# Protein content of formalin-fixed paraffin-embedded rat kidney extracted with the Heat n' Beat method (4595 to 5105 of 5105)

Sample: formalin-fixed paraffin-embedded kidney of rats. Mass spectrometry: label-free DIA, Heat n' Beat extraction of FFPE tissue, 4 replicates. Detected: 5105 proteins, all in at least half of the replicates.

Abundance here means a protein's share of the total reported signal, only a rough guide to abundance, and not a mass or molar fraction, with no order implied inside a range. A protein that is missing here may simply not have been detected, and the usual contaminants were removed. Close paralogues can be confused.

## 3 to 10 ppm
Symbol,Name
Aasdhppt,L-aminoadipate-semialdehyde dehydrogenase-phosphopantetheinyl transferase
Abhd12,Lysophosphatidylserine lipase ABHD12
Adgrf5,Adhesion G protein-coupled receptor F5
Adgrl2,Adhesion G protein-coupled receptor L2
Adnp,Activity-dependent neuroprotector homeobox protein
Afap1l2,Actin filament-associated protein 1-like 2
Agap3,"Arf-GAP with GTPase, ANK repeat and PH domain-containing protein 3"
Ajuba,LIM domain-containing protein ajuba
Akt1,non-specific serine/threonine protein kinase
Akt2,non-specific serine/threonine protein kinase
Aldh3b1,Aldehyde dehydrogenase
Alox12,Polyunsaturated fatty acid lipoxygenase ALOX12
Anapc7,
Ankhd1,
Arhgap26,Rho GTPase-activating protein 26
Arhgap27,Rho GTPase-activating protein 27
Arhgef11,Rho guanine nucleotide exchange factor 11
Arhgef15,Rho guanine nucleotide exchange factor 15
Armc6,Armadillo repeat containing 6
Armc9,LisH domain-containing protein ARMC9
Asb9,Ankyrin repeat and SOCS box-containing 9
Ascc1,Activating signal cointegrator 1 complex subunit 1
Atm,Serine-protein kinase ATM
Atp8a1,
Bbs2,BBSome complex member BBS2
Bbs7,
Bbs9,Bardet-Biedl syndrome 9
Bcar1,Breast cancer anti-estrogen resistance protein 1
Becn1,Beclin-1
Bin2,Bridging integrator 2
Bltp3b,Bridge-like lipid transfer protein family member 3B
Bop1,Ribosome biogenesis protein BOP1
Brd8,Bromodomain-containing protein 8
Btaf1,B-TFIID TATA-box binding protein associated factor 1
C1h11orf58,Small acidic protein
C2,Complement C2
C2cd6,C2 calcium dependent domain containing 6
C4b,Complement C4B
C8a,Complement C8 alpha chain
Carnmt1,Carnosine N-methyltransferase
Casp9,Caspase-9
Cbfb,Core-binding factor subunit beta
Ccdc115,Vacuolar ATPase assembly protein VMA22
Ccdc136,Coiled-coil domain containing 136
Ccdc186,Coiled-coil domain containing 186
Ccdc97,Coiled-coil domain containing 97
Ccnyl1,Cyclin Y-like 1
Cd82,CD82 antigen
Cdc37l1,Hsp90 co-chaperone Cdc37-like 1
Cdk18,Cyclin-dependent kinase 18
Celsr2,Cadherin EGF LAG seven-pass G-type receptor 2
Cep131,Centrosomal protein 131
Cep85l,Centrosomal protein 85-like
Ces2h,Carboxylic ester hydrolase
Cetn2,Centrin 2
Cfap418,Cilia- and flagella-associated protein 418
Cggbp1,CGG triplet repeat binding protein 1
Clec3b,
Clk3,Dual specificity protein kinase CLK3
Cnp,"2',3'-cyclic-nucleotide 3'-phosphodiesterase"
Coil,Coilin
Cpn2,Carboxypeptidase N subunit 2
Ctr9,RNA polymerase-associated protein CTR9 homolog
Custos,Protein CUSTOS
Cyld,Ubiquitin carboxyl-terminal hydrolase CYLD
Cyp4f1,Cytochrome P450 4F1
Cyp51a1,Lanosterol 14-alpha demethylase
Dalrd3,DALR anticodon-binding domain-containing protein 3
Dcun1d5,DCN1-like protein 5
Ddx50,RNA helicase
Degs1,Sphingolipid delta(4)-desaturase DES1
Dennd3,DENN domain containing 3
Depdc7,DEP domain-containing protein 7
Deptor,DEP domain containing MTOR-interacting protein
Dhx29,ATP-dependent RNA helicase DHX29
Dido1,Death-inducer obliterator 1
Dlgap4,Disks large-associated protein 4
Dnajc1,DnaJ heat shock protein family (Hsp40) member C1
Dnajc5,DnaJ homolog subfamily C member 5
Dpf3,Double PHD fingers 3
Efhc1,EF-hand domain containing 1
Ehbp1l1,EH domain binding protein 1-like 1
ENSRNOG00000064589,Ig-like domain-containing protein
ENSRNOG00000065952,
ENSRNOG00000066380,Ig-like domain-containing protein
Ero1b,Endoplasmic reticulum oxidoreductase 1 beta
Evl,Ena/VASP-like protein
F10,Coagulation factor X
F5,Coagulation factor V
F8a1,40-kDa huntingtin-associated protein
Fads3,Fatty acid desaturase 3
Fblim1,Filamin-binding LIM protein 1
Fbxl20,
Fbxw5,F-box/WD repeat-containing protein 5
Fmod,Fibromodulin
Fnta,Protein farnesyltransferase/geranylgeranyltransferase type-1 subunit alpha
Fryl,FRY like transcription coactivator
Fto,Alpha-ketoglutarate-dependent dioxygenase FTO
Fut8,"Alpha-(1,6)-fucosyltransferase"
Fyttd1,UAP56-interacting factor
Gatad2a,GATA zinc finger domain containing 2A
Glb1l2,Beta-galactosidase
Gnpat,Dihydroxyacetone phosphate acyltransferase
Golga1,Golgin subfamily A member 1
Golim4,Golgi integral membrane protein 4
Gtf2a2,Transcription initiation factor IIA subunit 2
Gtf2e1,General transcription factor IIE subunit 1
Gtf3c1,General transcription factor 3C polypeptide 1
Gtf3c3,General transcription factor IIIC subunit 3
Gtf3c4,General transcription factor IIIC subunit 4
Hnf1a,Hepatocyte nuclear factor 1-alpha
Hook2,Hook microtubule-tethering protein 2
Hrgl1,Histidine-rich glycoprotein
Htt,
Idnk,Probable gluconokinase
Ifitm2,Interferon induced transmembrane protein 3
Ift56,Intraflagellar transport protein 56
Ikbip,Inhibitor of nuclear factor kappa-B kinase-interacting protein
Inf2,Inverted formin-2
Inpp5b,"Type II inositol 1,4,5-trisphosphate 5-phosphatase"
Inpp5k,Inositol polyphosphate-5-phosphatase K
Ints13,Integrator complex subunit 13
Ints14,Integrator complex subunit 14
Ints3,Integrator complex subunit 3
Ints9,Integrator complex subunit 9
Ipo8,Importin 8
Iqsec1,IQ motif and SEC7 domain-containing protein 1
Irf3,Interferon regulatory factor 3
Jmy,"Junction mediating and regulatory protein, p53 cofactor"
Kank4,KN motif and ankyrin repeat domains 4
Kcmf1,E3 ubiquitin-protein ligase KCMF1
Kdm3b,Lysine-specific demethylase
Khdrbs3,"KH RNA binding domain containing, signal transduction associated 3"
Kifap3,Kinesin-associated protein 3
Kifc1,Kinesin-like protein KIFC1
Leo1,RNA polymerase-associated protein LEO1
Lmod1,Leiomodin-1
LOC120102832,RNA-binding protein 12B-A-like
Lrrc41,Leucine-rich repeat-containing protein 41
Lsm5,U6 snRNA-associated Sm-like protein LSm5
Maged1,Melanoma-associated antigen D1
Map1a,Microtubule-associated protein 1A
Map3k20,Mitogen-activated protein kinase kinase kinase 20
Mboat7,Leukocyte receptor cluster member 4
Mcpt2,Mast cell protease 2
Mfap4,Microfibril associated protein 4
Mif4gd,MIF4G domain-containing protein
Mnat1,CDK-activating kinase assembly factor MAT1
Mrto4,Ribosome assembly factor mrt4
Msto1,Protein misato homolog 1
Mtm1,Myotubularin
Myl6bl1,Myosin light chain 6B like 1
Naa20,N-alpha-acetyltransferase 20
Naa30,N-alpha-acetyltransferase 30
Naa38,
Naa40,
Ncald,Neurocalcin-delta
Nelfe,Negative elongation factor E
Nme7,Nucleoside diphosphate kinase homolog 7
Nup188,Nucleoporin NUP188
Oasl,2'-5'-oligoadenylate synthase-like protein 1
Ogdhl,"2-oxoglutarate dehydrogenase-like, mitochondrial"
Os9,Protein OS-9
Otulin,ubiquitinyl hydrolase 1
P2rx7,P2X purinoceptor 7
P3h1,Prolyl 3-hydroxylase 1
Pag1,Phosphoprotein associated with glycosphingolipid-enriched microdomains 1
Pank2,
Papola,Poly(A) polymerase
Parp10,Poly [ADP-ribose] polymerase
Parp9,
Parvb,"Parvin, beta"
Pbrm1,Polybromo 1
Pcnt,Pericentrin
Pdcd11,
Pde4dip,Myomegalin
Pex16,Peroxisomal membrane protein PEX16
Phax,Phosphorylated adapter RNA export protein
Pip5k1a,"Phosphatidylinositol-4-phosphate 5-kinase, type 1, alpha"
Plekho2,
Plscr2,
Plxna1,Plexin-A1
Pnpla8,Calcium-independent phospholipase A2-gamma
Pold1,DNA polymerase
Pole4,
Polr1d,DNA-directed RNA polymerases I and III subunit RPAC2
Ppp1r10,Serine/threonine-protein phosphatase 1 regulatory subunit 10
Ppp4r4,"Protein phosphatase 4, regulatory subunit 4"
Ppwd1,peptidylprolyl isomerase
Prim2,DNA primase large subunit
Prph,Peripherin
Psmg1,Proteasome assembly chaperone 1
Pten,"Phosphatidylinositol 3,4,5-trisphosphate 3-phosphatase and dual-specificity protein phosphatase PTEN"
Ptk2b,Protein-tyrosine kinase 2-beta
Pus7,Pseudouridylate synthase 7 homolog
Qtrt1,Queuine tRNA-ribosyltransferase catalytic subunit 1
Rab11fip1,Rab11 family-interacting protein 1
Rab28,Ras-related protein Rab-28
Rabep1,Rab GTPase-binding effector protein 1
Rabl2,"RAB, member of RAS oncogene family like 2"
Rap2c,Ras-related protein Rap-2
Rbbp6,"RB binding protein 6, ubiquitin ligase"
Rbfox2,RNA binding protein fox-1 homolog 2
Reg3b,Regenerating islet-derived protein 3-beta
Reps2,RALBP1 associated Eps domain containing 2
Rer1,
Retreg1,
Rfc1,Replication factor C subunit 1
Riox2,Bifunctional lysine-specific demethylase and histidyl-hydroxylase
Rnf213,Ring finger protein 213
Rnf31,
Rrp9,
Samd9l,Sterile alpha motif domain containing 9 like
Septin6,
Serpind1,Heparin cofactor 2
Sestd1,SEC14 domain and spectrin repeat-containing protein 1
Setx,Senataxin
Sfnl1,Similar to 14-3-3 protein sigma
Sft2d3,Vesicle transport protein
Sh3bp1,SH3 domain-binding protein 1
Sirt1,
Slc22a7,Solute carrier family 22 member 7
Slc25a45,"Solute carrier family 25, member 45"
Slc2a9,Solute carrier family 2 member 9
Slc33a1,Acetyl-coenzyme A transporter 1
Slc5a11,Sodium/myo-inositol cotransporter 2
Slc6a18,Sodium-dependent neutral amino acid transporter B(0)AT3
Slc7a7,Y+L amino acid transporter 1
Smchd1,Structural maintenance of chromosomes flexible hinge domain containing 1
Smg9,Nonsense-mediated mRNA decay factor SMG9
Snx24,Sorting nexin-24
Spag7,Sperm-associated antigen 7
Specc1l,Cytospin-A
Sptlc2,Serine palmitoyltransferase 2
Sra1,Steroid receptor RNA activator 1
Ssna1,SS nuclear autoantigen 1
Stag2,Cohesin subunit SA
Stk10,Serine/threonine-protein kinase 10
Sufu,Suppressor of fused homolog
Sympk,Symplekin scaffold protein
Tacc2,"Transforming, acidic coiled-coil containing protein 2"
Taok1,Serine/threonine-protein kinase TAO1
Tbc1d1,
Tbc1d2b,
Tbl3,Transducin beta-like protein 3
Tfip11,Tuftelin-interacting protein 11
Them4,Acyl-coenzyme A thioesterase THEM4
Tmem65,Transmembrane protein 65
Tox4,
Tppp,Tubulin polymerization-promoting protein
Traf2,TNF receptor-associated factor
Trappc6b,Trafficking protein particle complex subunit 6B
Trim33,Tripartite motif-containing 33
Trim5,Tripartite motif-containing 5
Tsc1,TSC complex subunit 1
Ttc19,"Tetratricopeptide repeat protein 19, mitochondrial"
Ttc21b,Tetratricopeptide repeat protein 21B
Ttc27,Tetratricopeptide repeat protein 27
Tubgcp2,
Tubgcp3,Tubulin gamma complex component 3
Tyms,Thymidylate synthase
Ube2j1,"Ubiquitin-conjugating enzyme E2, J1"
Ubr2,E3 ubiquitin-protein ligase
Upf2,"UPF2, regulator of nonsense mediated mRNA decay"
Usp11,Ubiquitin carboxyl-terminal hydrolase 11
Vipas39,Spermatogenesis-defective protein 39 homolog
Vps33b,Vacuolar protein sorting-associated protein 33B
Vps50,VPS50 subunit of EARP/GARPII complex
Wac,
Wdr19,WD repeat-containing protein 19
Wdr35,WD repeat-containing protein 35
Wdr47,WD repeat domain 47
Yif1a,Protein YIF1
Yipf3,Protein YIPF3
Ythdc2,3'-5' RNA helicase YTHDC2
Ythdf1,YTH domain-containing family protein
Yy1,Transcription factor YY2
Zc3h14,Zinc finger CCCH domain-containing protein 14
Zc3h18,
Zc3hc1,Zc3hc1 protein
Zfp91,Zinc finger protein 91
Zhx3,Zinc fingers and homeoboxes protein 3
Zwint,Outer kinetochore KNL1 complex subunit ZWINT
Zzef1,Zinc finger ZZ-type and EF-hand domain containing 1

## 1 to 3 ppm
Gene,Protein
Abcg3l3,"ATP-binding cassette, subfamily G (WHITE), member 3-like 3"
Abr,Active breakpoint cluster region-related protein
Acbd6,Acyl-CoA-binding domain-containing protein 6
Adcy6,Adenylate cyclase type 6
Adissp,Heat shock protein family A (Hsp70) member 12B
Afap1,Actin filament-associated protein 1
Ahdc1,"AT hook, DNA binding motif, containing 1"
Ankle2,Ankyrin repeat and LEM domain-containing protein 2
Apbb1ip,Amyloid beta A4 precursor protein-binding family B member 1-interacting protein
Arhgap35,Rho GTPase-activating protein 35
Asap1,"Arf-GAP with SH3 domain, ANK repeat and PH domain-containing protein 1"
Ascc3,Activating signal cointegrator 1 complex subunit 3
Atg101,Autophagy-related protein 101
Atg2a,Autophagy related 2A
Atxn7l3b,
Bcl7b,BAF chromatin remodeling complex subunit BCL7B
Bet1,BET1 homolog
Bmpr2,receptor protein serine/threonine kinase
Bptf,Bromodomain PHD finger transcription factor
Brat1,Integrator complex assembly factor BRAT1
Bub1,Mitotic checkpoint serine/threonine-protein kinase BUB1
C9h2orf88,Small membrane A-kinase anchor protein
Camk1,Calcium/calmodulin-dependent protein kinase type 1
Casc3,Protein CASC3
Ccdc80,Coiled-coil domain-containing protein 80
Ccndbp1,Cyclin-D1-binding protein 1
Ccnk,
Cd151,CD151 antigen
Cdk13,Cyclin-dependent kinase 13
Cds1,Phosphatidate cytidylyltransferase 1
Cep41,
Cfap298,Cilia- and flagella-associated protein 298
Champ1,
Cib1,Calcium and integrin-binding protein 1
Cracd,Capping protein inhibiting regulator of actin dynamics
Cracdl,CRACD like
Cybc1,Cytochrome b-245 chaperone 1
Cyp2e1,Cytochrome P450 2E1
Dazl,Deleted in azoospermia-like
Dcaf6,DDB1- and CUL4-associated factor 6
Dennd1a,DENN domain containing 1A
Dhx38,RNA helicase
Dmap1,DNA methyltransferase 1-associated protein 1
Dnmt1,DNA (cytosine-5)-methyltransferase 1
Dpysl4,Dihydropyrimidinase-related protein 4
Dpysl5,Dihydropyrimidinase-related protein 5
Dtnb,Dystrobrevin beta
Dym,Dymeclin
Edc3,Enhancer of mRNA-decapping protein 3
Eed,
Eif4ebp2,Eukaryotic translation initiation factor 4E binding protein 2
Elmo1,Engulfment and cell motility 1
ENSRNOG00000070657,
Eogt,EGF domain-specific O-linked N-acetylglucosamine transferase
Ercc4,DNA repair endonuclease XPF
Exd2,
F13a1,Coagulation factor XIII A chain
Fam118b,Protein FAM118B
Fam169a,"Family with sequence similarity 169, member A"
Fbn2,Fibrillin-2
Foxk1,Forkhead box protein K1
Fra10ac1,Protein FRA10AC1 homolog
Frem2,FRAS1 related extracellular matrix 2
Fut11,GDP-fucose protein O-fucosyltransferase 4
Gbp5,Guanylate binding protein 5
Gbp6-ps2,"Guanylate binding protein 6, pseudogene 2"
Gemin7,Gem-associated protein 7
Gnb4,Guanine nucleotide-binding protein subunit beta-4
Gpld1,Phosphatidylinositol-glycan-specific phospholipase D
Gpsm1,G-protein-signaling modulator 1
Grk5,G protein-coupled receptor kinase 5
Heph,Hephaestin
Ift172,Intraflagellar transport 172
Ift27,Intraflagellar transport 27
Ift46,Intraflagellar transport protein 46 homolog
Ift74,Intraflagellar transport 74
Ints4,Integrator complex subunit 4
Ip6k1,Inositol hexakisphosphate kinase 1
Ipo13,Importin-13
Iqce,IQ domain-containing protein E
Irgq,Immunity-related GTPase Q
Itga9,Integrin subunit alpha 9
Itgam,Integrin subunit alpha D
Itpkb,Inositol-trisphosphate 3-kinase B
Kifc3,Kinesin-like protein
Klkb1,Plasma kallikrein
Lifr,Leukemia inhibitory factor receptor
Limd1,LIM domain-containing protein 1
Lipe,Hormone-sensitive lipase
Lrch1,Leucine rich repeats and calponin homology domain containing 1
Ltbp1,Latent-transforming growth factor beta-binding protein 1
Ltn1,E3 ubiquitin-protein ligase listerin
Map6,Microtubule-associated protein 6
Mast4,non-specific serine/threonine protein kinase
Meaf6,Chromatin modification-related protein MEAF6
Med30,Mediator of RNA polymerase II transcription subunit 30
Med8,Mediator of RNA polymerase II transcription subunit 8
Mettl3,mRNA m(6)A methyltransferase
Mgmt,Methylated-DNA--protein-cysteine methyltransferase
Mier1,Mesoderm induction early response protein 1
Mindy2,Ubiquitin carboxyl-terminal hydrolase
Mki67,Marker of proliferation Ki-67
Mnda,
Mphosph8,M-phase phosphoprotein 8
Mrgbp,MRG domain binding protein
Mrtfb,Myocardin related transcription factor B
Mt-nd4,NADH-ubiquinone oxidoreductase chain 4
Myl11,Myosin regulatory light chain 11
Myl7,Myosin light chain 7
Myo10,Unconventional myosin-X
Myo5c,Myosin VC
Ncf1,Neutrophil cytosolic factor 1
Neo1,Neogenin
Nfyb,Nuclear transcription factor Y subunit beta
Nhsl3,NHS like 3
Nipbl,Nipped-B protein
Nol3,Nucleolar protein 3
Nol6,Nucleolar protein 6
Npc1,NPC intracellular cholesterol transporter 1
Npr3,Atrial natriuretic peptide receptor 3
Nr2f2,COUP transcription factor 2
Obsl1,Obscurin-like protein 1
Otud7b,ubiquitinyl hydrolase 1
Paxbp1,PAX3 and PAX7 binding protein 1
Pdzd8,PDZ domain-containing protein 8
Pick1,PRKCA-binding protein
Pip4k2b,Phosphatidylinositol 5-phosphate 4-kinase type-2 beta
Plek,Pleckstrin
Ppp1r14a,Protein phosphatase 1 regulatory subunit 14A
Ppp1r37,Protein phosphatase 1 regulatory subunit 37
Qsox1,Sulfhydryl oxidase 1
R3hcc1,R3H domain and coiled-coil containing 1
Rabepk,Rab9 effector protein with kelch motifs
Rbm28,RNA-binding protein 28
Retreg2,Reticulophagy regulator 2
Rfc2,Replication factor C subunit 2
Rfc3,Replication factor C subunit 3
Rgl2,
Riox1,Ribosomal oxygenase 1
Saal1,Protein SAAL1
Samd4a,Protein Smaug homolog 1
Sde2,UBL fusion protein SDE2
Sdhaf2,"Succinate dehydrogenase assembly factor 2, mitochondrial"
Senp3,SUMO specific peptidase 3
Sgcd,"Sarcoglycan, delta"
Sh2b1,SH2B adapter protein 1
Shc1,SHC-transforming protein 1
Slc22a4,Solute carrier family 22 member 4
Slc44a1,Choline transporter-like protein 1
Slc4a7,Sodium bicarbonate cotransporter 3
Smarcd1,"SWI/SNF related, matrix associated, actin dependent regulator of chromatin, subfamily d, member 1"
Smc1b,Structural maintenance of chromosomes protein
Smc6,Structural maintenance of chromosomes 6
Smpd4,Sphingomyelin phosphodiesterase 4
Smyd5,Protein-lysine N-trimethyltransferase SMYD5
Sowahc,Sosondowah ankyrin repeat domain family member C
Spen,Spen family transcriptional repressor
Spryd7,SPRY domain-containing protein 7
Szt2,SZT2 subunit of KICSTOR complex
Taf15,TATA-box binding protein associated factor 15
Taf6,Transcription initiation factor TFIID subunit 6
Tbc1d5,TBC1 domain family member 5
Tbl1xr1,F-box-like/WD repeat-containing protein TBL1XR1
Tlk2,Tousled-like kinase 2
Tmem119,
Tmod2,Tropomodulin-2
Top2a,DNA topoisomerase 2
Trio,Triple functional domain protein
Tsc22d2,"TSC22 domain family, member 2"
Ttbk1,non-specific serine/threonine protein kinase
Tusc1,Tumor suppressor candidate 1
Tut1,Speckle targeted PIP5K1A-regulated poly(A) polymerase
Ubr7,Putative E3 ubiquitin-protein ligase UBR7
Usp2,Ubiquitin carboxyl-terminal hydrolase 2
Usp6nl,USP6 N-terminal-like protein
Vps53,Vacuolar protein sorting-associated protein 53 homolog
Vrk1,non-specific serine/threonine protein kinase
Wdr62,WD repeat domain 62
Wrnip1,ATPase WRNIP1
Yod1,Ubiquitin thioesterase OTU1
Zmiz2,"Zinc finger, MIZ-type containing 2"
Znf830,Zinc finger protein 830

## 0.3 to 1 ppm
Gene name,Protein
Abcc1,Multidrug resistance-associated protein 1
Arfip2,Arfaptin-2
Arhgef10,Rho guanine nucleotide exchange factor 10
Ccdc9b,Coiled-coil domain containing 9B
Cdk4,Cyclin-dependent kinase 4
Cep170,Centrosomal protein of 170 kDa
Col16a1,Collagen alpha-1(XVI) chain
Cops7b,COP9 signalosome subunit 7B
Dapk2,non-specific serine/threonine protein kinase
Dcaf1,DDB1 and CUL4 associated factor 1
Dcaf5,DDB1- and CUL4-associated factor 5
Dhx32,Putative pre-mRNA-splicing factor ATP-dependent RNA helicase DHX32
Dop1a,DOP1 leucine zipper like protein A
Dync2i2,Cytoplasmic dynein 2 intermediate chain 2
ENSRNOG00000069878,Uncharacterized protein
Evpl,Envoplakin
Herc2,E3 ubiquitin-protein ligase HERC2
Katnb1,Katanin p80 WD40 repeat-containing subunit B1
Mcc,MCC regulator of WNT signaling pathway
MGC95210,
Naalad2,N-acetylated-alpha-linked acidic dipeptidase 2
Nphp1,Nephrocystin-1
Pagr1,PAXIP1-associated glutamate-rich protein 1
Pan2,PAN2-PAN3 deadenylation complex catalytic subunit PAN2
Pask,PAS domain-containing serine/threonine-protein kinase
Pcif1,mRNA (2'-O-methyladenosine-N(6)-)-methyltransferase
Pde3a,"cGMP-inhibited 3',5'-cyclic phosphodiesterase 3A"
Phip,Pleckstrin homology domain interacting protein
Prpf18,
Samd4b,Sterile alpha motif domain containing 4B
Scai,Suppressor of cancer cell invasion
Secisbp2,Selenocysteine insertion sequence-binding protein 2
Sgf29,SAGA-associated factor 29
Slc25a42,Mitochondrial coenzyme A transporter SLC25A42
Slc38a10,Solute carrier family 38 member 10
Spag1,Sperm-associated antigen 1
Spi1,Transcription factor PU.1
Tigar,"Fructose-2,6-bisphosphatase TIGAR"
Upf3b,"UPF3B, regulator of nonsense mediated mRNA decay"
Usp32,Ubiquitin carboxyl-terminal hydrolase 32
Vamp4,Vesicle-associated membrane protein 4
Zfp428,Zinc finger protein 428
Zswim8,"Zinc finger, SWIM-type containing 8"

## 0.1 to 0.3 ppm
Gene name,Name
Irag1,"Inositol 1,4,5-triphosphate receptor associated 1"
Tatdn1,Deoxyribonuclease TATDN1